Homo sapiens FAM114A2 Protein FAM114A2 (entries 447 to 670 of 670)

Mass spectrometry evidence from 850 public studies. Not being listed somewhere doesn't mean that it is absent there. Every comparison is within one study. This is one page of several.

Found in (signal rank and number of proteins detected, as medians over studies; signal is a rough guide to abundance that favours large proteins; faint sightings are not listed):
  naive pluripotent stem cells — rank 2700 of 4300 (1 study)
  KG-1 cells — rank 3200 of 6000 (1 study)
  A431 cells — rank 3700 of 8000 (2 studies, 2800 to 4600)
  KM12C cells — rank 3400 of 6800 (1 study)
  MIA PaCa-2 cells — rank 3200 of 6100 (7 studies, 2400 to 4500)
  high-grade glioma — rank 2800 of 4600 (1 study)
  lung adenocarcinoma cells — rank 3500 of 7100 (2 studies, 3000 to 3900)
  Huh7 cells (Homo sapiens with Severe acute respiratory syndrome coronavirus 2) — rank 3200 of 5900 (2 studies, 2100 to 4300)
  A375R cells — rank 3100 of 5600 (1 study)
  Huh1 cells — rank 3200 of 5900 (2 studies, 2200 to 4200)
  intermediate monocytes — rank 2700 of 4100 (1 study)
  BT40 cells — rank 2800 of 4600 (1 study)
  HaCaT cells — rank 3800 of 8400 (3 studies, 1900 to 3800)
  CHME3 cells — rank 2600 of 3800 (1 study)
  kidney endothelial cells — rank 3900 of 8500 (1 study)
  Caco-2 cells (Homo sapiens with Severe acute respiratory syndrome coronavirus 2) — rank 3000 of 5200 (3 studies, 2400 to 3500)
  SW480 cells — rank 3600 of 7400 (4 studies, 2400 to 4100)
  Mast97 cells — rank 3900 of 8700 (1 study)
  occipital cortex — rank 2600 of 3800 (1 study)
  SK-N-SH cells (Homo sapiens with Severe acute respiratory syndrome coronavirus 2) — rank 2900 of 4600 (1 study)
  VL-17A cells — rank 3300 of 6100 (1 study)
  T24 cells — rank 3200 of 5700 (3 studies, 1700 to 3200)
  PSN1 cells — rank 4000 of 8900 (1 study)
  acute myeloid leukemia cells — rank 2800 of 4300 (1 study)
  mature monocyte-derived dendritic cells (Homo sapiens with human herpesvirus 2) — rank 2600 of 3800 (1 study)
  primary hepatocytes — rank 3100 of 5400 (2 studies, 2800 to 3500)
  blastocyst — rank 3200 of 5800 (1 study)
  Huh7 cells — rank 3700 of 7400 (9 studies, middle half 3200 to 3800)
  brain microvascular endothelial cells — rank 3100 of 5100 (4 studies, 2200 to 3200)
  CA1 region of hippocampus — rank 3100 of 5300 (1 study)
  transplanted colon organoids — rank 3500 of 6700 (1 study)
  perirhinal cortex — rank 3000 of 4900 (1 study)
  kidney tubulointerstitium — rank 3600 of 6800 (1 study)
  MelJuSo cells — rank 3500 of 6700 (1 study)
  skull — rank 3100 of 5100 (1 study)
  tumor pericytes — rank 3200 of 5600 (1 study)
  iPSC-derived cardiomyocytes — rank 3500 of 6400 (4 studies, 3200 to 3800)
  iPSC-derived cardiac cells — rank 3600 of 6800 (1 study)
  iPSC-derived dopaminergic neurons — rank 4100 of 8800 (1 study)
  lung tumor — rank 3400 of 5900 (2 studies, 1900 to 4800)
  MAST109 cells — rank 4100 of 8700 (1 study)
  temporal cortex — rank 3000 of 4800 (2 studies, 2400 to 3600)
  BT-474 cells — rank 3400 of 5800 (4 studies, 2400 to 4400)
  lung endothelial cells — rank 4100 of 8500 (1 study)
  NCI-H660 cells — rank 4300 of 9500 (1 study)
  colon cancer cells — rank 3500 of 6100 (1 study)
  HFF-1 cells (Homo sapiens with Human betaherpesvirus 5) — rank 3200 of 5100 (1 study)
  brain — rank 3200 of 5100 (1 study)
  breast tumor — rank 3100 of 4900 (3 studies, 2700 to 4000)
  CD4+ T cells — rank 3900 of 7700 (2 studies, 3500 to 4300)
  colon — rank 3100 of 4800 (3 studies, 2000 to 3200)
  liver metastasis — rank 3700 of 7000 (1 study)
  stem cell-derived cerebral organoids — rank 3300 of 5600 (1 study)
  bronchoalveolar lavage fluid — rank 3000 of 4600 (1 study)
  HepG2 cells — rank 3900 of 7400 (14 studies, middle half 2800 to 4000)
  SK-MEL-239 cells — rank 3100 of 4700 (1 study)
  hESC-derived organoids — rank 3800 of 7200 (1 study)
  hepatic stellate cells — rank 3600 of 6400 (1 study)
  iPSC-derived cortical neurons — rank 3300 of 5500 (2 studies, 2600 to 4000)
  skin organoid epidermis — rank 3800 of 7100 (1 study)
  N/TERT-1 keratinocytes — rank 3800 of 6900 (1 study)
  SW620 cells — rank 3700 of 6800 (3 studies, 3700 to 4300)
  astrocytes (Homo sapiens with Severe acute respiratory syndrome coronavirus 2) — rank 3400 of 5600 (1 study)
  KYSE-270 cells — rank 4100 of 8300 (1 study)
  proximal tubular epithelial cells — rank 3600 of 6400 (1 study)
  skin — rank 3200 of 5000 (4 studies, 2300 to 3500)
  A2780 cells — rank 4000 of 7600 (2 studies, 2900 to 5100)
  intestinal epithelial cell monolayers — rank 3400 of 5500 (1 study)
  SNU-423 cells — rank 3700 of 6600 (1 study)
  EGI-1 cells — rank 3500 of 5800 (1 study)
  gastric cancer cell lines — rank 4000 of 7500 (1 study)
  induced pluripotent stem cells — rank 4000 of 7700 (11 studies, middle half 3200 to 4300)
  Huh7 cells (Homo sapiens with MERS coronavirus) — rank 3800 of 6900 (1 study)
  jejunal mucosa — rank 3700 of 6400 (1 study)
  DU145 cells — rank 3700 of 6200 (2 studies, 3400 to 3900)
  iPSC-derived midbrain dopaminergic neurons — rank 3800 of 6800 (2 studies, 3600 to 4100)
  iPSC-derived neurons — rank 4000 of 7400 (4 studies, 2500 to 4600)
  KCNR cells — rank 4400 of 8700 (1 study)
  LM3 cells — rank 3400 of 5300 (1 study)
  astrocytes (Homo sapiens with Human immunodeficiency virus 1 with Severe acute respiratory syndrome coronavirus 2) — rank 3500 of 5600 (1 study)
  CD4+ CAR-T cells — rank 3400 of 5100 (1 study)
  ERα-CALUX cells — rank 3200 of 4700 (1 study)
  iPSC-derived midbrain progenitor cells — rank 3800 of 6700 (1 study)
  colon mucosa — rank 3300 of 4900 (1 study)
  Hep3B2.1-7 cells — rank 3900 of 6600 (1 study)
  DKFZ-BT66 cells — rank 3600 of 5700 (1 study)
  PNT1A cells — rank 3500 of 5300 (1 study)
  tonsil — rank 3500 of 5000 (1 study)
  IMR-90 cells — rank 4200 of 7500 (1 study)
  breast — rank 4000 of 6600 (2 studies, 3500 to 4600)
  peripheral blood AML blasts — rank 3700 of 5500 (1 study)
  Huh7 cells (Homo sapiens with SARS coronavirus) — rank 4000 of 6500 (1 study)
  trophectoderm-like cells — rank 4700 of 8600 (1 study)
  pelvis — rank 3700 of 5400 (1 study)
  NB4 cells — rank 3900 of 6000 (1 study)
  SU.86.86 cells — rank 4500 of 7900 (1 study)
  fibroblasts (Homo sapiens with Human betaherpesvirus 5) — rank 4200 of 6900 (1 study)
  exocrine pancreas parenchyma — rank 3900 of 5900 (1 study)
  jejunal enteroids — rank 4200 of 6700 (1 study)
  TIG-3 cells — rank 4200 of 6700 (1 study)
  choroid plexus organoids — rank 4200 of 6300 (1 study)
  skin tumor — rank 4200 of 6500 (1 study)
  thoracic aorta — rank 4300 of 6800 (1 study)
  cardiac organoids — rank 4500 of 6600 (1 study)
  EBC-1 cells — rank 4700 of 7100 (1 study)
  hippocampal graft (Homo sapiens with Mus musculus) — rank 5100 of 7600 (1 study)
  MD55A3 cells — rank 5300 of 7700 (1 study)

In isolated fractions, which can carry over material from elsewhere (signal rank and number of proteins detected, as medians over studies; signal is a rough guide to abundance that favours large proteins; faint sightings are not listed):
  fibroblasts, cytosol — rank 610 of 6100 (1 study)
  fibroblasts, cytosol (Homo sapiens with Murine respirovirus) — rank 630 of 5900 (1 study)
  HEK293T cells, microsomes — rank 860 of 6400 (1 study)
  HEK293T cells, REEP5-positive ER membrane vesicles — rank 700 of 3700 (1 study)
  K562 cells, NP-40-soluble fraction — rank 880 of 5400 (1 study)
  plasma cells, cell surface — rank 720 of 3500 (1 study)
  P493-6 cells, membranes — rank 650 of 2700 (1 study)
  fibroblasts, organelles (Homo sapiens with Murine respirovirus) — rank 1200 of 6700 (1 study)
  fibroblasts, organelles — rank 1400 of 6700 (1 study)
  Huh7 cells, cytoplasm — rank 1400 of 5700 (1 study)

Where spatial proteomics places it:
  cytosol — U2OS cells, NCI-H1975 cells, NCI-H2009 cells, NCI-H727 cells, THP-1 cells, A549 cells

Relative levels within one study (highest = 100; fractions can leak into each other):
  SK-BR-3 cells 100, LCC2 cells 70, HCC70 cells 69, HCC1937 cells 65, down to HCC1954 cells 48
  T47D cells 100, MDA-MB-157 cells 66, HCC1419 cells 38, HCC38 cells 34, down to SUM149PT cells 28
  foreskin fibroblasts 100, embryoid bodies 47, induced pluripotent stem cells 35
  foreskin fibroblasts 100, embryoid bodies 77, embryonic stem cells 56
  foreskin fibroblasts 100, embryoid bodies 65, embryonic stem cells 47
  MM1 cells 100, SKM-1 cells 88, OCI-AML2 cells 75, MV4-11 cells 69, down to NB4 cells 15
  TT cells 100, COR-L24 cells 80, KYSE-270 cells 20, SU.86.86 cells 14
  HLE cells 100, SNU-387 cells 93, SNU-182 cells 69, PLC/PRF/5 cells 68, down to HepG2 cells 34
  LPS141 cells 100, K562 cells 82, Jurkat cells 73, SK-MEL-2 cells 71, down to MCF7 cells 35
  PANC-1 cells 100, AsPC-1 cells 80, Panc 10.05 cells 67, MIA PaCa-2 cells 52, down to HPAC cells 35
  RKO cells 100, Jurkat cells 52, LNCaP cells 49, GAMG cells 29, down to A549 cells 13
  HLE cells 100, SNU-387 cells 92, PH5CH-LTm cells 75, PH5CM-LTb1 cells 70, down to HepG2 cells 34
  fractions of neural stem cells: cytosol 100, whole 90, nucleus 22
  fractions of HEK293T cells: microsomes 100, REEP5-positive ER membrane vesicles 85, whole 23
  fractions of HEK293T cells: microsomes 100, SEC61b-positive ER membrane vesicles 78, whole 25

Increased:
  human A431 Sac1-degron cells; 5 µM cvxIAA (3 h) vs DMSO (3 h): 2.1× (n=3)
  human Calu-3 cells; SARS-CoV-2 infection (24 h) vs mock: 1.4× (n=3)
  normal human dermal fibroblasts cultured in vitro; conversion into adipocyte-like cells vs non-converted fibroblasts: 23× (n=6)
  embryoid bodies differentiated from human hi12 iPSCs vs human hi12 induced pluripotent stem cells; embryoid bodies vs iPSCs: 1.3× (n=3)
  embryoid bodies differentiated from human H9 embryonic stem cells vs human H9 embryonic stem cells; embryoid body differentiation vs undifferentiated stem cells: 1.4× (n=3)
  embryoid bodies differentiated from human HS980 embryonic stem cells vs human HS980 embryonic stem cells; embryoid body differentiation vs undifferentiated stem cells: 1.4× (n=3)
  human HEK293T cells; chronic heat stress 39 °C for 4 days vs 37 °C, Hsp90α knockout: 1.8× (n=3)
  CD34-positive hematopoietic stem cells from mobilized peripheral blood of healthy donors, expanded in vitro; 14 days on 2D polystyrene vs day 0: 1.5× (n=4)
  CD34-positive hematopoietic stem cells from mobilized peripheral blood of healthy donors, expanded in vitro; 14 days on 3D PDMS scaffolds vs day 0: 1.5× (n=4)
  human hTERT RPE-1 retinal pigment epithelial cells; ionizing radiation-induced senescence vs proliferating cells: 1.6× (n=4)
  induced hepatocytes differentiated from human iPSCs in culture vs human induced pluripotent stem cells; induced hepatocytes vs iPSCs, both control: 1.8× (n=5)
  human hiPSC-derived Ngn2-induced neurons vs human hiPSCs; Ngn2-induced neurons (18 days) vs hiPSCs: 1.9× (n=2)
  H9 human embryonic stem cells differentiating into induced neurons by NGN2 induction; day 1 vs day 0 of neuronal differentiation: 1.5× (n=2)
  H9 human embryonic stem cells differentiating into induced neurons by NGN2 induction; day 2 vs day 0 of neuronal differentiation: 2× (n=2)
  H9 human embryonic stem cells differentiating into induced neurons by NGN2 induction; day 4 vs day 0 of neuronal differentiation: 2.1× (n=2)
  H9 human embryonic stem cells differentiating into induced neurons by NGN2 induction; day 6 vs day 0 of neuronal differentiation: 2.1× (n=2); this study has 3 more such comparisons
  human iPSC-derived cells carrying doxycycline-inducible NGN2, cultured feeder-free; day 7 of neuronal induction vs undifferentiated iPSCs: 1.6× (n=3)
  human iPSC-derived endothelial cells vs human induced pluripotent stem cells; iPSC-derived endothelial cells (day 21) vs undifferentiated iPSCs: 2.9× (n=3)
  human induced pluripotent stem cells differentiated into keratinocytes in culture; day 17 of differentiation vs day 0: 1.6× (n=5)
  human KOLF2.1J iPSCs differentiated into neurons in culture; day 3 of neuronal differentiation vs undifferentiated iPSCs: 1.7× (n=5)
  human KOLF2.1J iPSCs differentiated into neurons in culture; day 14 of neuronal differentiation vs undifferentiated iPSCs: 1.8× (n=5)
  lysosomes isolated by Lyso-IP from human K562 CRISPRi cells (total lysosomal extract); ATP6V1E1 knockdown vs non-targeting control: 1.3× (n=3)
  liver tissue from patients with hepatocellular carcinoma; hepatocellular carcinoma tumor vs adjacent non-tumor tissue: 1.7× (n=124)
  human MCF10A cells; TGF-β1 (10 days) vs untreated: 1.4× (n=2)
  human MCF7 breast cancer cells; STARD7 shRNA knockdown vs control shRNA: 1.6× (n=3)
  human MDA-MB-231 breast cancer cells; palbociclib (7 days) vs DMSO, in serum-containing medium: 1.5× (n=2)
  human MDA-MB-231 breast cancer cells; palbociclib (7 days) vs DMSO, serum-free medium for the last 24 h: 1.5× (n=3)
  human MDA-MB-231 triple-negative breast cancer cells; radioresistant vs parental (radiosensitive): 1.6× (n=3)
  human OMM2.5 uveal melanoma cells expressing Cas9 with a doxycycline-inducible CDS2 sgRNA; doxycycline-induced CDS2 knockout vs DMSO vehicle: 1.4× (n=3)
  human RC-K8 lymphoma cell clones; ZNF217 knockout vs wild type: 1.4× (n=4)
  in vitro differentiated human SGBS adipocytes; 10 µM TBBPA vs DMSO (8 days): 1.7× (n=4)
  full-thickness skin biopsies from leg wounds of healthy older adults; 2 days after wounding vs 1 day after wounding: 1.5× (n=14)
  sonicate fluid from arthroplasty components removed at revision surgery from people; periprosthetic joint infection vs non-infectious arthroplasty failure: 2.1× (n=24)
  human pluripotent stem cells differentiating into cerebral organoids; 8 days vs 0 min of differentiation: 1.4× (n=4)
  human naive pluripotent stem cells differentiated in 2D culture toward trophectoderm; 2% DMSO vs N2B27 medium without DMSO: 1.7×
  tissue-engineered human veins; reconditioning with whole blood vs decellularized: 1.5× (n=15)
  human WERI-RB1 retinoblastoma cells; etoposide-resistant WERI-ETOR vs parental WERI-RB1: 1.8× (n=5)

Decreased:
  primary B cells isolated from human peripheral blood and cultured; EBV infection (4 days) vs uninfected: 1.4× (n=3)
  day-12 induced neurons derived from human H9 embryonic stem cells; ATG12 knockout vs wild type: 1.3× (n=3)
  human Ff-I01 iPSCs differentiated into hepatocyte-like cells in 2D culture; day 7 of differentiation vs day 0 iPSCs: 1.5× (n=3)
  immortalized human KM155C25 skeletal muscle satellite cells; differentiation day 1 (24 h) vs proliferating myoblasts (day -1): 1.3× (n=3)
  human PaTu-8902 pancreatic cancer cells; 500 nM brequinar (7 days) vs DMSO: 1.7× (n=3)
  human ReNcell neural stem cells differentiated into neurons; day 18 vs day 0 of neuronal induction, 3D culture: 1.4× (n=2)
  human SH-SY5Y neuroblastoma cells; retinoic acid (7 days) vs vehicle: 1.7× (n=3)
  human SH-SY5Y neuroblastoma cells; FT671 vs DMSO, undifferentiated: 1.7× (n=3)
  human SH-SY5Y neuroblastoma cells; retinoic acid in 10% FBS for 6 days vs undifferentiated: 1.6× (n=3)
  human SH-SY5Y neuroblastoma cells; retinoic acid then retinoic acid plus TPA in 10% FBS for 6 days vs undifferentiated: 1.7× (n=3)
  human SH-SY5Y neuroblastoma cells; retinoic acid in 3% FBS for 6 days vs undifferentiated: 1.6× (n=3)
  human U2OS cells; FAM114A1 and FAM114A2 double knockout vs wild type: 3× (n=2)

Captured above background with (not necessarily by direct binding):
  streptavidin pull-downs of biotinylated proteins from human cells expressing TurboID constructs; TurboID-KCNK3 pull-down vs YFP or empty-vector control: 3.1× (n=4)
  streptavidin pull-downs of biotinylated proteins from human HEK293 DPP9 knockout Flp-In T-REx cells; HA-miniTurboID-DPP9 S730A pull-down vs cells without bait, both with thapsigargin: quantified only in mTB-DPP9 S730A bait (n=2)
  acyl-biotin exchange streptavidin pull-downs from human HEK293 cells; hydroxylamine-treated (S-palmitoylated protein enrichment) vs no hydroxylamine control: quantified only in hydroxylamine (n=4)
  streptavidin pull-downs from human HEK293T (Flp-In T-REx 293) cells with tetracycline-induced expression of the biotin ligase BirA*, grown with biotin; PSMA4-BirA* pull-down vs BirA* alone: 3.4× (n=4)
  streptavidin pull-downs from human HEK293T (Flp-In T-REx 293) cells with tetracycline-induced expression of the biotin ligase BirA*, grown with biotin; PSMC2-BirA* pull-down vs BirA* alone: 5.1× (n=4)
  streptavidin pull-downs of biotinylated proteins from human HEK293T cells; APEX2-HspB2 with equimolar HspB3 vs APEX2-NLS control: quantified only in HspB2 + HspB3 equimolar (n=2)
  BioID2 streptavidin pull-downs from human HEK293T cells; BioID2-LRRK2 pull-down vs BioID2 tag alone: 3.2× (n=9)
  streptavidin pull-downs from ER membrane fractions of human HEK293T cells treated with oleic acid; TurboID-TMEM120A vs TurboID-NES: 4.8× (n=3)
  streptavidin pull-downs of biotinylated proteins from human Jurkat T cells; Kv1.3-TurboID fusion pull-down vs non-TurboID control pull-down: quantified only in Kv1.3-TurboID (n=3)
  streptavidin pull-downs of biotin-labelled proteins from MALT1-knockout Jurkat cells reconstituted with UltraID constructs; UltraID-MALT1 wild type vs UltraID-P2A-MALT1 control: quantified only in UltraID-MALT1 wt (n=3)
  streptavidin pull-downs of biotinylated proteins from human MRC-5/hTERT lung fibroblasts expressing TurboID fusions; IFNAR2-TurboID vs Lyn11-GFP-TurboID, both with IFN-α2 for 60 min: quantified only in IFNAR2 60 min (n=3)
  biotin-azide Neutravidin pull-downs of photo-crosslinked probe-labelled proteins from human SJSA-1 cells; OB-b3 probe (1 µM) vs null probe (20 µM): 3.4× (n=4)
  biotin-azide Neutravidin pull-downs of photo-crosslinked probe-labelled proteins from human SJSA-1 cells; OP-1 probe (10 µM) vs null probe (20 µM): 2.3× (n=4)
  biotin-azide Neutravidin pull-downs of photo-crosslinked probe-labelled proteins from human SJSA-1 cells; PP-2 probe (5 µM) vs null probe (20 µM): 3.4× (n=4)
  StcE E447D mucin pull-downs from human SK-BR-3 breast cancer cell lysate vs human SK-BR-3 breast cancer cell lysate; StcE E447D pull-down vs unenriched lysate: 380× (n=3)
  BioID proximity-labelled proteins from human T-REx HEK293 cells; NS4A BioID vs negative control: 4× (n=4)

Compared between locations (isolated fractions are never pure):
  Homo sapiens culture medium; CAF secretome vs colorectal cancer cell secretome: 1.6× higher (n=9)
  Homo sapiens; cultured fibroblasts vs cultured keratinocytes: 3× higher (n=5)
  Homo sapiens; fibroblasts vs iPSCs: 2.8× higher (n=3)
  Homo sapiens; foreskin fibroblasts vs H9 embryonic stem cells: 1.8× higher (n=3)
  Homo sapiens; foreskin fibroblasts vs HS980 embryonic stem cells: 2.1× higher (n=3)
  Homo sapiens HEK293F cells; nuclear fraction vs cytoplasmic fraction: quantified only in cytoplasm input (n=4)
  human HEK293T cells expressing cleavable epitope-tagged REEP5; microsomes vs cell lysate: 3.9× higher (n=3)
  human HEK293T cells expressing cleavable epitope-tagged SEC61b; microsomes vs cell lysate: 3.7× higher (n=3)
  Homo sapiens; HepG2 cells vs PH5CH hepatocytes: 1.9× lower (n=3)
  Homo sapiens; liver sinusoidal endothelial cells vs hepatocytes: 6.6× higher (n=3)
  human neural stem cells; nucleus vs whole cell input: 4.1× lower (n=4)
  human neural stem cells; nucleus vs cytosol: 4.6× lower (n=4)
  Homo sapiens; hSYN1::dTomato+ neurons vs SOX2::EGFP+ progenitors at day 40: 1.6× lower (n=3)
  Homo sapiens; hSYN1::dTomato+ neurons vs SOX2::EGFP+ progenitors at day 60: 1.3× lower (n=3)
  Homo sapiens; RKO cells vs iPSCs: 1.7× higher (n=3)

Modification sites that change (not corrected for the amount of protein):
  S145 phosphorylation (Q9NRY5): washed blood platelets from healthy adult volunteers; CRP-XL (10 µg/ml, 5 min) vs resting: 1.3× higher (n=5)
  S145 phosphorylation (Q9NRY5): FACS-sorted erythroid cells from in vitro differentiation of human CD34+ hematopoietic stem and progenitor cells; orthochromatic stage vs polychromatophilic stage: 7.6× higher (n=4)
  S146 phosphorylation (Q9NRY5): human BL-2 Burkitt lymphoma cells; 30 min anti-IgM stimulation vs unstimulated, both with DMSO solvent: 2× higher (n=2)
  S146 phosphorylation (Q9NRY5): human ML-1 cells; 10% serum (10 min) vs untreated: 2.1× lower (n=4)
  S146 phosphorylation (Q9NRY5): human retinal pigment epithelial cells; USP7 inhibitor (2 h) vs untreated: 1.6× higher (n=3)
  S146 phosphorylation (Q9NRY5): human skin-derived mast cells cultured from skin; SCF (8 min) vs untreated: quantified only in SCF 8 min (n=3)
  S2 phosphorylation (Q9NRY5): human OVCAR5 ovarian cancer cells; cisplatin for 24 h vs untreated, V5-CT45 cells: 1.7× lower (n=4)
  S209 phosphorylation (Q9NRY5): human A549 cells; HBSS starvation (1 h) vs fed DMEM: 2.9× higher (n=6)
  S209 phosphorylation (Q9NRY5): human BL-2 Burkitt lymphoma cells; 30 min anti-IgM stimulation vs unstimulated, both with DMSO solvent: 1.4× lower (n=2)
  S209 phosphorylation (Q9NRY5): human cardiac myocytes (HCM) in culture; 10% serum (10 min) vs untreated: 13× lower (n=4)
  S209 phosphorylation (Q9NRY5): human RPE1 epithelial cells; DYRK1B-SFB overexpression (doxycycline, 36 h) vs DYRK1B control line: 11× higher (n=2)